Pan2, PAN2-PAN3 deadenylation complex catalytic subunit Pan2, Mus musculus [Q8BGF7]

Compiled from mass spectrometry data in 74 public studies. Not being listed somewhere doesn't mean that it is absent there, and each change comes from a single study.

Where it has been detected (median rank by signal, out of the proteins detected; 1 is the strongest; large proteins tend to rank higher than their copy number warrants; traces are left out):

late 2-cell embryo: rank 1400 of 5200 (2 studies, 990 to 1700)
late 1-cell embryo: rank 1400 of 5200 (2 studies, 1100 to 1700)
MII oocytes: rank 1500 of 5200 (2 studies, 1200 to 1800)
reticulocytes: rank 1200 of 2500 (1 study)
Ba/F3 cells: rank 2100 of 5700 (1 study)
mini-oocytes: rank 2300 of 6000 (1 study)
2-cell embryo: rank 1500 of 2200 (1 study)
Hepa 1-6 cells: rank 2900 of 7800 (1 study)
glomeruli: rank 3300 of 9700 (1 study)
spinal cord macrophages: rank 3200 of 8400 (1 study)
cerebellum: rank 3000 of 6200 (2 studies, 2500 to 3400)
naive CD4+ T cells: rank 2600 of 4500 (1 study)
testis: rank 4000 of 9600 (2 studies, 3200 to 4800)
bone marrow: rank 3600 of 7600 (2 studies, 2800 to 4400)
blood progenitor cells: rank 3800 of 8300 (1 study)
MH22a cells: rank 3300 of 6300 (1 study)
embryo: rank 3100 of 5400 (2 studies, 2500 to 3800)
spermatogonia: rank 3700 of 7300 (1 study)
activated B cells: rank 3800 of 7800 (2 studies, 3300 to 4300)
full-grown oocytes: rank 2800 of 4200 (1 study)
CGR8 cells: rank 3400 of 6000 (1 study)
Th17 cells: rank 3400 of 6000 (1 study)
B cells: rank 3700 of 7000 (2 studies, 3300 to 4100)
T cells: rank 3700 of 6800 (2 studies, 3200 to 4200)
somites: rank 3900 of 7500 (1 study)
embryo head: rank 3900 of 7400 (1 study)
anterior presomitic mesoderm: rank 4000 of 7500 (1 study)
embryonic stem cells: rank 3900 of 7200 (5 studies, 3000 to 4500)
lymph node T cells: rank 3900 of 7000 (1 study)
colon epithelial cells: rank 4100 of 7700 (1 study)
microglia: rank 4000 of 7400 (1 study)
lung fibroblasts: rank 4000 of 7100 (1 study)
CD8+ T cells: rank 4000 of 6900 (4 studies, 2400 to 4600)
podocytes: rank 4200 of 7400 (1 study)
AML cells: rank 3700 of 5600 (1 study)
primary myoblasts: rank 3900 of 6000 (1 study)
thymus: rank 4500 of 8000 (1 study)
posterior presomitic mesoderm: rank 4500 of 7400 (1 study)
head: rank 4000 of 5800 (1 study)
B16-F10 cells: rank 4500 of 7400 (1 study)
kidney glomerulus: rank 5000 of 8800 (1 study)
retina: rank 4600 of 7300 (1 study)
C2C12 cells: rank 4600 of 7200 (1 study)
IMG microglial cells: rank 4800 of 7800 (2 studies, 4700 to 4900)
Th2 cells: rank 4700 of 7200 (2 studies, 4500 to 4900)
hippocampus: rank 5200 of 8400 (1 study)
round spermatids: rank 4800 of 7000 (1 study)
spleen: rank 5200 of 7900 (4 studies, 4300 to 6200)
CD4+ T cells: rank 4900 of 7100 (3 studies, 3400 to 5300)
liver: rank 5400 of 8200 (2 studies, 4100 to 6700)
lung: rank 5800 of 9100 (3 studies, 5400 to 6200)
primary neurons: rank 6000 of 9200 (1 study)
striatum: rank 6000 of 8800 (1 study)
embryonic fibroblasts: rank 6100 of 9000 (1 study)
brain: rank 6500 of 9500 (2 studies, 5600 to 7400)
kidney: rank 7100 of 11000 (1 study)

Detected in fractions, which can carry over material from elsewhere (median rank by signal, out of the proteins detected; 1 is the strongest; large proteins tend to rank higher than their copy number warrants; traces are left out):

RAW264.7 cells, exosomes: rank 73 of 790 (1 study)

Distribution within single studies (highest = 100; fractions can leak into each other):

fractions of neural stem cells: nucleus 100, whole 31, cytosol 29

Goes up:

TLR9 ligand added vs none, in wild-type B cells stimulated with anti-IgM and anti-CD40 — splenic CD23+ B cells from mice, purified and stimulated in vitro — 1.3-fold (n=4)
quizartinib (24 h) vs untreated — mouse Ba/F3 cells expressing FLT3-ITD with the insertion in the juxtamembrane domain — 1.5-fold (n=4)
quizartinib (24 h) vs untreated — mouse Ba/F3 cells expressing FLT3-ITD with the insertion in the tyrosine kinase domain — 1.5-fold (n=4)
4F mini-oocytes (day 21) vs in vivo fully grown oocytes — oocyte-like cells (mini-oocytes) induced in culture from mouse embryonic stem cells vs fully grown oocytes collected from ovaries of mice — 2.5-fold (n=3)
8F mini-oocytes (day 21) vs in vivo fully grown oocytes — oocyte-like cells (mini-oocytes) induced in culture from mouse embryonic stem cells vs fully grown oocytes collected from ovaries of mice — 2-fold (n=3)

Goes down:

activated vs naive — primary B cells from mouse lymph nodes — 2.6-fold (n=3)
LPS and IL-4 (24 h) vs naive — CD19+ B cells sorted from lymph nodes of adult C57BL/6 mice — 1.9-fold (n=3)
anti-CD40 + IL-4 (40 h) vs naive — B cells purified from lymph nodes of adult C57BL/6 mice — 1.5-fold (n=3)
anti-IgM (40 h) vs naive — B cells purified from lymph nodes of adult C57BL/6 mice — 1.5-fold (n=3)
anti-IgM + anti-CD40 (40 h) vs naive — B cells purified from lymph nodes of adult C57BL/6 mice — 1.8-fold (n=3)
anti-IgM + anti-CD40 + IL-4 (40 h) vs naive — B cells purified from lymph nodes of adult C57BL/6 mice — 2.4-fold (n=3)
anti-IgM + IL-4 (40 h) vs naive — B cells purified from lymph nodes of adult C57BL/6 mice — 1.6-fold (n=3)
leukemia with heterozygous mutant IL7R vs control pro/pre-B cells — sorted CD45-intermediate B220-intermediate IgM-negative pro- and pre-B cell precursors from bone marrow of mice — 1.6-fold (n=3)
CD3/CD28 activation for 48 h vs non-stimulated, empty vector — primary CD4+ T cells from mice transduced with an empty vector — 1.6-fold (n=4)
wild-type C. rodentium-attached cells (6 dpi) vs uninfected — EpCAM+ colonic epithelial cells sorted from distal colon of C57BL/6 mice — 1.4-fold (n=3)
CRM12 C. rodentium-attached cells (6 dpi) vs uninfected — EpCAM+ colonic epithelial cells sorted from distal colon of C57BL/6 mice — 1.6-fold (n=3)
6-AN/Cys@ZIF-8 (24 h) vs untreated — mouse Hepa1-6 hepatoma cells — 1.6-fold (n=4)
Ndufs4 knockout vs non-targeting control — allograft tumors of mouse melanoma cells grown in C57BL/6 mice — 1.4-fold (n=4)

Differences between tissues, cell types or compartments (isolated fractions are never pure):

nucleus vs whole cell input — mouse neural stem cells — 2.9-fold higher (n=4)
nucleus vs cytosol — mouse neural stem cells — 3.1-fold higher (n=4)

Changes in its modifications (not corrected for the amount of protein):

S1188 phosphorylation (Q8BGF7): JAK2 V617F vs wild-type JAK2, both untreated — mouse Ba/F3 pro-B cells expressing JAK2 — 1.9-fold higher (n=4)
S1188 phosphorylation (Q8BGF7): quizartinib (24 h) vs untreated — mouse Ba/F3 cells expressing FLT3-ITD with the insertion in the juxtamembrane domain — 1.6-fold lower (n=4)
S784 phosphorylation (Q8BGF7): 4OHT induction of cRAF-ErT2 (2 h) vs non-induced, both with DMSO — Erk1-knockout, Erk2-null mouse embryonic stem cells expressing analogue-sensitive Erk2 Q103A and inducible cRAF-ErT2 — 1.7-fold higher (n=3)
T1187 phosphorylation (Q8BGF7): 4OHT induction of cRAF-ErT2 (2 h) vs non-induced, both with DMSO — Erk1-knockout, Erk2-null mouse embryonic stem cells expressing analogue-sensitive Erk2 Q103A and inducible cRAF-ErT2 — 1.4-fold higher (n=3)